Mus musculus Gnl1 Guanine nucleotide-binding protein-like 1

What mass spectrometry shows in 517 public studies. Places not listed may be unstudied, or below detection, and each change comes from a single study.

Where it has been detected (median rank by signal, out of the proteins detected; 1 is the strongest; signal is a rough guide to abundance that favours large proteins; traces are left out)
  oocytes: #300 of 3700 (3 studies, 110 to 2000)
  NSC-34 cells: #630 of 6300 (1 study)
  cortical astrocytes: #700 of 6500 (1 study)
  midbrain: #640 of 5100 (1 study)
  kidney glomerulus: #1000 of 8800 (1 study)
  thalamus: #1100 of 8800 (1 study)
  skin fibroblasts: #930 of 5400 (1 study)
  C2C12 cells: #1100 of 6100 (2 studies, 780 to 1500)
  spermatocytes: #1200 of 7000 (1 study)
  prefrontal cortex: #1100 of 5600 (4 studies, 830 to 1500)
  MH22a cells: #1200 of 6300 (1 study)
  round spermatids: #1200 of 6100 (2 studies, 1100 to 1300)
  olfactory bulb: #930 of 3600 (3 studies, 570 to 1500)
  ventral tegmental area: #880 of 3200 (1 study)
  lens fiber cells: #760 of 2300 (1 study)
  intestinal crypts: #1000 of 4100 (1 study)
  spermatogonia: #1300 of 5900 (2 studies, 910 to 1600)
  striatum: #1200 of 5100 (9 studies, middle half 1100 to 1400)
  lung fibroblasts: #1500 of 7100 (1 study)
  nucleus accumbens: #1100 of 3600 (2 studies)
  forebrain excitatory neurons: #1200 of 4700 (1 study)
  late 1-cell embryo: #1300 of 5200 (2 studies, 700 to 1900)
  Pfa1 embryonic fibroblasts: #800 of 1900 (1 study)
  cerebral cortex: #1200 of 4500 (15 studies, middle half 1100 to 1500)
  late 2-cell embryo: #1300 of 5200 (2 studies, 670 to 2000)
  brain: #1300 of 5000 (44 studies, middle half 1100 to 1600)
  MII oocytes: #1400 of 5200 (2 studies, 740 to 2000)
  LLC cells: #1400 of 5500 (1 study)
  ML-1 cells: #1600 of 7000 (1 study)
  glomeruli: #2000 of 9700 (1 study)
  gonadal white adipocytes: #1700 of 7600 (1 study)
  B16 cells: #1500 of 5600 (1 study)
  nucleus pulposus: #1300 of 4300 (1 study)
  bEnd.3 cells: #1500 of 5300 (2 studies, 1100 to 1900)
  corpus callosum: #1500 of 5100 (2 studies, 1100 to 1800)
  hippocampal neurons: #1700 of 7300 (2 studies, 1600 to 1900)
  N9 microglia: #1600 of 6300 (1 study)
  neural retina: #1600 of 6200 (2 studies, 1500 to 1800)
  frontal cortex: #1600 of 5400 (2 studies, 1400 to 1700)
  hippocampus: #1400 of 4300 (40 studies, middle half 1300 to 1600)
  fibroblasts: #1700 of 6400 (2 studies, 1500 to 1900)
  pancreatic islets: #1800 of 7200 (4 studies, 1500 to 2000)
  B16-F10 cells: #1900 of 7400 (1 study)
  Th2 cells: #1900 of 7200 (2 studies, 1300 to 2500)
  LM3 cells: #1700 of 5800 (1 study)
  gonadal adipose tissue: #1800 of 6400 (1 study)
  lymph node T cells: #1900 of 7000 (1 study)
  cortical neurons (Mus musculus with West Nile virus): #1600 of 4800 (1 study)
  MEF cells: #1600 of 5100 (1 study)
  podocytes: #2000 of 7400 (1 study)
  activated CD4+ T cells: #1600 of 4600 (2 studies, 1500 to 1700)
  inhibitory forebrain neurons: #1400 of 3800 (1 study)
  neocortex: #1700 of 5100 (1 study)
  MutuDC cells: #1900 of 6400 (1 study)
  primary neurons: #2200 of 9200 (1 study)
  embryonic cerebral cortex: #1800 of 6200 (2 studies, 1700 to 2000)
  gastruloids: #1700 of 5000 (1 study)
  cardiac outflow tract: #1900 of 6200 (1 study)
  somites: #2100 of 7500 (1 study)
  embryo head: #2100 of 7400 (1 study)
  primary myoblasts: #1900 of 6000 (1 study)
  brainstem: #1700 of 5000 (2 studies)
  anterior presomitic mesoderm: #2100 of 7500 (1 study)
  neural stem cells: #2000 of 6500 (2 studies, 1500 to 2400)
  induced regulatory T cells: #1500 of 3800 (1 study)
  GT1-7 cells: #1500 of 3700 (1 study)
  Pfa1 cells: #1600 of 4100 (1 study)
  testis: #1900 of 5900 (7 studies, 970 to 3100)
  cultured hippocampal neurons: #1600 of 4400 (1 study)
  head: #1900 of 5800 (1 study)
  mini-oocytes: #1900 of 6000 (1 study)
  pericytes: #1800 of 5000 (1 study)
  embryonic fibroblasts: #1900 of 5900 (22 studies, middle half 1400 to 2100)
  CLU177 cells: #1600 of 4100 (1 study)
  hypothalamus: #1600 of 3900 (9 studies, middle half 1300 to 1700)
  BV-2 cells: #2000 of 6100 (4 studies, 1600 to 2900)
  lens: #1400 of 3100 (2 studies, 1100 to 1800)
  cortex: #1300 of 2500 (3 studies, 930 to 1500)
  dentate gyrus: #1600 of 3800 (2 studies, 1500 to 1800)
  large intestine: #2300 of 7300 (1 study)
  cortico-hippocampal neurons: #1600 of 3800 (1 study)
  jejunum: #2300 of 7600 (2 studies, 1500 to 3200)
  naive CD4+ T cells: #1700 of 4200 (2 studies, 1500 to 2000)
  posterior presomitic mesoderm: #2300 of 7400 (1 study)
  KPK cells: #1600 of 3700 (1 study)
  forebrain: #1900 of 4700 (2 studies, 1100 to 2700)
  E0771 cells: #2100 of 6000 (1 study)
  BMA3.1A7 cells: #2100 of 5500 (1 study)
  Th17 cells: #2200 of 6000 (1 study)
  cortical neurons: #2100 of 5500 (7 studies, 860 to 2900)
  astrocytes: #2300 of 6800 (2 studies, 1200 to 3400)
  spinal cord stem cell cultures: #2000 of 4900 (1 study)
  cytotoxic T cells: #2300 of 6600 (5 studies, 1800 to 2800)
  embryo: #2100 of 5400 (2 studies, 1800 to 2400)
  medial prefrontal cortex: #1400 of 2400 (1 study)
  proximal colon: #2200 of 5900 (1 study)
  retina: #1900 of 4500 (11 studies, middle half 1400 to 2300)
  lung tumor: #2000 of 5000 (2 studies, 1800 to 2200)
  mIMCD-3 cells: #2000 of 5100 (2 studies, 1900 to 2200)
  cortical cultures: #1500 of 2700 (2 studies, 33 to 2900)
  reticulocytes: #1500 of 2700 (1 study)
  cerebellum: #2000 of 4500 (10 studies, middle half 1100 to 2100)
  lung adenocarcinoma cells: #2200 of 5500 (1 study)
  immortalized bone marrow-derived macrophages: #2300 of 6300 (1 study)
  lung tumor-derived cells: #1400 of 2000 (1 study)
  distal colon: #2300 of 6000 (1 study)
  tenocytes: #2400 of 6200 (1 study)
  Hepa 1-6 cells: #2600 of 7800 (1 study)
  CD8+ T cells: #2500 of 6800 (10 studies, middle half 2200 to 2900)
  thoracic aorta: #2700 of 7900 (1 study)
  embryonic stem cells: #2100 of 5000 (23 studies, middle half 1700 to 2400)
  Ba/F3 cells: #2200 of 5300 (2 studies, 2200 to 2300)
  colon epithelial cells: #2500 of 6800 (3 studies, 2200 to 2900)
  NIH-3T3 cells: #2200 of 5300 (6 studies, 1900 to 2500)
  cancer-associated fibroblasts: #2300 of 5500 (1 study)
  spinal cord: #1800 of 3400 (4 studies, 1700 to 1900)
  pancreatic cancer organoids: #2200 of 5100 (1 study)
  ileum: #2400 of 6100 (1 study)
  MPC3 cells: #1600 of 2500 (1 study)
  ovary: #2600 of 6900 (2 studies)
  spinal cord neural stem cells: #2300 of 5400 (1 study)
  calvarial osteoblasts: #2200 of 4800 (1 study)
  B cells: #2600 of 6800 (2 studies, 2000 to 3100)
  RAW264.7 cells: #2300 of 5300 (3 studies, 2200 to 2800)
  activated B cells: #2800 of 7800 (2 studies)
  glomerulus: #2500 of 6100 (3 studies, 1800 to 2800)
  CGR8 cells: #2500 of 6000 (1 study)
  spleen: #2900 of 7800 (8 studies, middle half 2700 to 3200)
  full-grown oocytes: #2000 of 3800 (2 studies, 1800 to 2200)
  T cells: #2500 of 6100 (3 studies, 2200 to 3300)
  pluripotent stem cells: #2700 of 7000 (1 study)
  3T3-L1 adipocytes: #1800 of 3000 (1 study)
  heart left ventricle: #2300 of 5000 (3 studies, 1900 to 2900)
  neuroblastoma tumor: #3000 of 8200 (2 studies, 2200 to 3800)
  cultured microglia: #2800 of 7000 (1 study)
  preCFU-E bone marrow progenitors: #2200 of 4400 (1 study)
  blood progenitor cells: #3000 of 8300 (1 study)
  bone marrow: #2900 of 7600 (2 studies, 1700 to 4100)
  sciatic nerve: #2700 of 6400 (5 studies, 1500 to 2800)
  activated splenocytes: #2400 of 5000 (1 study)
  stomach: #3000 of 7700 (3 studies, 2000 to 3800)
  colon: #3100 of 8200 (4 studies, 2400 to 4300)
  γδT17 cells: #2700 of 6100 (1 study)
  iKras PDAC cells: #2500 of 5100 (1 study)
  CD4+ T cells: #2900 of 7100 (7 studies, 880 to 3600)
  cortical thymic epithelial cells: #1900 of 2900 (1 study)
  adipose tissue: #2800 of 6500 (1 study)
  RAW264.7 cells (Mus musculus with Streptococcus suis): #1800 of 2800 (1 study)
  immortalized macrophages: #2400 of 4900 (1 study)
  alveolar type 2 cells: #2100 of 3700 (1 study)
  small cell lung cancer cells: #2600 of 5700 (1 study)
  lung: #2800 of 6600 (11 studies, middle half 2600 to 3300)
  KP-1 cells: #2100 of 3600 (1 study)
  reprogrammed hepatocytes: #2200 of 3800 (1 study)
  IMG microglial cells: #3100 of 7700 (2 studies, 2600 to 3600)
  kidney tubules: #2800 of 6100 (2 studies, 2600 to 2900)
  hippocampal CA pyramidal cell layer: #2200 of 3800 (1 study)
  spinal cord macrophages: #3300 of 8400 (1 study)
  mast cells: #2900 of 6600 (1 study)
  liver sinusoidal endothelial cells: #2900 of 6500 (1 study)
  heart: #2500 of 4800 (15 studies, middle half 2300 to 2900)
  lymph node fibroblastic reticular cells: #1900 of 2800 (1 study)
  blood myeloid cells: #2800 of 6000 (1 study)
  pancreas: #3100 of 7400 (2 studies, 3000 to 3300)
  hematopoietic progenitor cells: #2900 of 6600 (1 study)
  natural killer cells: #2500 of 4600 (2 studies, 2000 to 2900)
  subcutaneous white adipose tissue: #2900 of 6100 (3 studies, 2000 to 4200)
  preMegE bone marrow progenitors: #2400 of 4200 (1 study)
  circle of Willis: #2300 of 4000 (1 study)
  hepatoma cells: #3500 of 8600 (1 study)
  dorsal root ganglion: #3300 of 7900 (3 studies, 2800 to 3500)
  paw skin: #3100 of 6900 (2 studies, 2500 to 3800)
  kidney: #2900 of 5900 (17 studies, middle half 2100 to 3100)
  Hoxb8 progenitor cells: #2600 of 4800 (1 study)
  blastocyst: #2500 of 4400 (3 studies, 2100 to 2700)
  submandibular gland: #2300 of 3600 (1 study)
  MIN6 cells: #2900 of 5600 (2 studies, 1500 to 4200)
  intestine: #3300 of 7600 (3 studies, 3000 to 4500)
  J774A.1 cells: #3000 of 5900 (1 study)
  bone marrow-derived macrophages: #3100 of 6300 (6 studies, 2100 to 3700)
  hepatocytes: #3400 of 7700 (2 studies, 2500 to 4300)
  dentate gyrus granule cell layer: #2400 of 3700 (1 study)
  right atrium: #2900 of 5500 (2 studies, 2700 to 3100)
  muscle stem cells: #3000 of 5900 (2 studies, 2700 to 3200)
  left atrium: #2800 of 5300 (2 studies, 2600 to 3100)
  T-cell blasts: #2600 of 4100 (1 study)
  pancreatic cancer cells: #3400 of 7100 (1 study)
  liver endothelial cells: #2600 of 4100 (1 study)
  left ventricle: #2800 of 4900 (3 studies, 2500 to 3300)
  liver: #3100 of 5700 (47 studies, middle half 2600 to 3400)
  retinal progenitor cells: #2800 of 4700 (1 study)
  C2C12 myotubes: #2500 of 3800 (3 studies, 920 to 4100)
  kidney medullary cells: #2700 of 4200 (1 study)
  muscle: #2400 of 3500 (1 study)
  spleen B cells: #3200 of 5900 (2 studies, 2900 to 3500)
  brain endothelial cells: #3500 of 7200 (1 study)
  right ventricle: #2900 of 4900 (2 studies, 2600 to 3200)
  naive CD8+ T cells: #2900 of 4700 (2 studies, 2600 to 3100)
  NCU10K cells: #2500 of 3600 (1 study)
  thymus: #3700 of 7900 (2 studies, 3500 to 4000)
  cortical cultures (Mus musculus with Human alphaherpesvirus 1): #2700 of 4100 (1 study)
  Neuro-2a cells: #3600 of 7200 (2 studies, 2600 to 4600)
  epididymal white adipose tissue: #3500 of 6700 (2 studies, 3100 to 3900)
  colon (Mus musculus with Citrobacter rodentium): #3000 of 4700 (1 study)
  soleus muscle: #3100 of 5000 (3 studies, 2900 to 3500)
  microglia: #3700 of 7000 (5 studies, 890 to 5300)
  brown adipose tissue: #3500 of 6100 (3 studies, 3100 to 4900)
  Paneth cells (Mus musculus with Salmonella enterica): #3100 of 4600 (1 study)
  visceral adipose tissue: #4300 of 8700 (1 study)
  hippocampal graft (Homo sapiens with Mus musculus): #4000 of 7600 (1 study)
  skeletal muscle: #3700 of 6500 (3 studies, 2600 to 4900)
  subcutaneous adipose tissue: #4300 of 8700 (1 study)
  Paneth cells: #3200 of 4600 (1 study)
  AML cells: #3600 of 5600 (1 study)
  bone marrow inflammatory monocytes: #4000 of 6700 (1 study)
  preosteoclasts: #3600 of 5600 (1 study)
  intestinal organoids: #3600 of 5300 (2 studies, 3000 to 4100)
  forearm bone: #3900 of 6400 (1 study)
  intestinal epithelial cells: #4200 of 7300 (1 study)
  small intestine: #3900 of 6000 (2 studies, 3100 to 4700)
  diaphragm: #4000 of 6100 (1 study)
  pancreatic epithelial cells: #3700 of 5400 (1 study)
  peritoneal macrophages: #4400 of 6800 (1 study)
  colon epithelium (Mus musculus with Citrobacter rodentium): #4300 of 6300 (1 study)
  femur: #4200 of 6200 (1 study)

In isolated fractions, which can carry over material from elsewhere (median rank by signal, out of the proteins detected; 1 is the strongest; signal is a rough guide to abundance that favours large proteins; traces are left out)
  cerebral cortex, cytosol: #700 of 8200 (1 study)
  hippocampus, cytosol: #760 of 7800 (1 study)
  mesothelial cells, cytosol: #790 of 4200 (1 study)
  cerebral cortex, synaptoneurosomes: #1200 of 8600 (1 study)
  cerebral cortex, synaptosomes: #1200 of 8100 (1 study)
  inferior colliculus, synaptosome-enriched P2 fraction: #1000 of 4700 (1 study)
  C2C12 cells, cytoplasm: #1300 of 6900 (1 study)
  brain, synaptoneurosomes: #1100 of 4300 (1 study)
  hippocampus, synaptosomes: #1600 of 8100 (1 study)
  small intestinal epithelial cells, cytosol: #1400 of 4900 (1 study)
  bone marrow, membranes: #1800 of 8500 (1 study)
  liver, nuclear extract: #1800 of 6500 (1 study)
  lung, nuclear extract: #2100 of 7400 (1 study)
  bone marrow, cytoplasm: #2100 of 7300 (1 study)
  striatum, synaptosomes: #2300 of 7800 (1 study)

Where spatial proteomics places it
  cytoplasm: liver

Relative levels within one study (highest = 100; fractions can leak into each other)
  brain 100, kidney 47, liver 45
  BV-2 cells 100, cultured microglia 83, microglia 26
  brain 100, kidney 55, liver 44
  brain 100, spleen 24, lung 24, gonadal adipose tissue 21, down to liver 14
  dorsal spinal cord 100, sciatic nerve 62, dorsal root ganglion 47, paw skin 35
  fractions of neural stem cells: cytosol 100, whole 52, nucleus 12
  fractions of 4T1 cells: large extracellular vesicles 100, small extracellular vesicles 96, blebbisomes 86, 2800 g pellet 37, down to motile vesicles 19

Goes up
  LPS + IL-4 stimulation vs naive, in primary B cells from mouse lymph nodes, activated in culture: 1.7-fold (n=3)
  activated vs naive, in primary B cells from mouse lymph nodes: 1.6-fold (n=3)
  anti-IgM (40 h) vs naive, in B cells purified from lymph nodes of adult C57BL/6 mice: 1.7-fold (n=3)
  anti-IgM + anti-CD40 (40 h) vs naive, in B cells purified from lymph nodes of adult C57BL/6 mice: 1.6-fold (n=3)
  anti-IgM + anti-CD40 + IL-4 (40 h) vs naive, in B cells purified from lymph nodes of adult C57BL/6 mice: 1.7-fold (n=3)
  anti-IgM + IL-4 (40 h) vs naive, in B cells purified from lymph nodes of adult C57BL/6 mice: 1.6-fold (n=3)
  Pam3CSK4 priming then transfected Kdo2-lipid A vs untreated, in immortalized bone-marrow-derived macrophages from mice: 1.8-fold (n=3)
  Pam3CSK4 priming then transfected lipid IVa vs untreated, in immortalized bone-marrow-derived macrophages from mice: 1.8-fold (n=3)
  ethanol vs untreated, in wild-type cells, in mouse kidney medullary (KM) cells: 2-fold (n=3)
  hepatocyte Atg7 knockout with p62 S351A vs control, in cytoplasmic fraction of livers from 3-month-old C57BL/6 mice: 2.8-fold
  Neisseria OMVs (50 µg/mL, 24 h) vs PBS, in mouse macrophages in culture: 2.2-fold (n=3)

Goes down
  wild-type C. rodentium-attached cells (6 dpi) vs uninfected, in EpCAM+ colonic epithelial cells sorted from distal colon of C57BL/6 mice: 3-fold (n=3)
  CRM12 C. rodentium-attached cells (6 dpi) vs uninfected, in EpCAM+ colonic epithelial cells sorted from distal colon of C57BL/6 mice: 2.8-fold (n=3)
  day 4 neutrophils vs day 0 progenitors, control cells, in neutrophils differentiated from mouse Hoxb8 cells for 4 days vs mouse Hoxb8 cell-derived progenitors, before differentiation: 1.7-fold (n=3)
  wild-type Citrobacter rodentium infection vs uninfected, in intestinal epithelial cells isolated from the colon of mice: 1.4-fold (n=2)
  valinomycin vs vehicle, in mouse NIH-3T3 fibroblasts: 1.9-fold (n=3)
  human aromatase overexpression (AROM+) vs wild type, in testis of 11-month-old male mice: 1.7-fold (n=3)
  Mov10l1 conditional knockout vs littermate control, in testes of adult mice: 1.6-fold (n=5)

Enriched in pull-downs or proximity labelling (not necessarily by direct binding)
  poly-dG pull-down vs poly-dA pull-down, in biotin-poly-dG (15-mer) pull-downs from brain lysate of 16-week-old C57BL/6J mice vs biotin-poly-dA (15-mer) pull-downs from brain lysate of 16-week-old C57BL/6J mice: 14-fold (n=2)
  APEX2 labeling vs APEX2-negative control, in streptavidin pull-downs from medial forebrain bundle of adult mice with APEX2 expressed in dopaminergic neurons: 3.5-fold (n=4)
  APEX2 labeling vs APEX2-negative control, in streptavidin pull-downs from striatum of adult mice with APEX2 expressed in dopaminergic neurons: 8-fold (n=4)
  APEX2 labeling vs APEX2-negative control, in streptavidin pull-downs from ventral midbrain of adult mice with APEX2 expressed in dopaminergic neurons: 4.5-fold (n=4)

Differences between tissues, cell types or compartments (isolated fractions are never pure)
  MoVes vs small EVs, in extracellular vesicles from mouse 4T1 breast cancer cells: 4.4-fold lower (n=3)
  MoVes vs large EVs, in extracellular vesicles from mouse 4T1 breast cancer cells: 6-fold lower (n=3)
  isolated brain endothelial cells vs full brain tissue, in Mus musculus: 4.4-fold lower (n=4)
  cerebellum vs frontal cortex, in Mus musculus: 1.6-fold lower (n=8)
  dorsal spinal cord vs dorsal root ganglia, in Mus musculus: 2.1-fold higher (n=6)
  nuclear extract vs cytosolic fraction, in fractions of E14 mouse embryonic stem cells: 6.5-fold lower (n=2)
  kidney vs brain, in Mus musculus: 2.2-fold lower (n=2)
  kidney vs brain, in Mus musculus: 1.9-fold lower (n=2)
  liver vs brain, in Mus musculus: 2.2-fold lower (n=2)
  liver vs brain, in Mus musculus: 2.3-fold lower (n=2)
  nucleus vs whole cell input, in mouse neural stem cells: 4.5-fold lower (n=4)
  nucleus vs cytosol, in mouse neural stem cells: 8.7-fold lower (n=4)

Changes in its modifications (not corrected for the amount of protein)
  S33 phosphorylation (P36916): 72 h of epiblast-like cell induction vs untreated, in mouse embryonic stem cells (E14TG2a) differentiated towards epiblast-like cells: 3.9-fold higher (n=4)
  S51 phosphorylation (P36916): TrkC D240A;D242A knock-in vs wild type, in cortex of 4-6 week-old mice: 1.4-fold lower (n=4)
  S51 phosphorylation (P36916): day 3 vs day 1 after plating, Erk1 R84H, in mouse NIH3T3 cell clones stably expressing human Erk1: 3.3-fold higher (n=3)
  S68 phosphorylation (P36916): ruxolitinib and EPO vs EPO alone, wild-type JAK2, in mouse Ba/F3 pro-B cells expressing JAK2: 1.9-fold lower (n=4)
  S68 phosphorylation (P36916): TrkC D240A;D242A knock-in vs wild type, in cortex of 4-6 week-old mice: 1.3-fold higher (n=4)
  S8 phosphorylation (P36916): TrkC D240A;D242A knock-in vs wild type, in cortex of 4-6 week-old mice: 1.3-fold higher (n=4)
  T48+T50 phosphorylation (P36916): TrkC D240A;D242A knock-in vs wild type, in cortex of 4-6 week-old mice: 1.3-fold lower (n=4)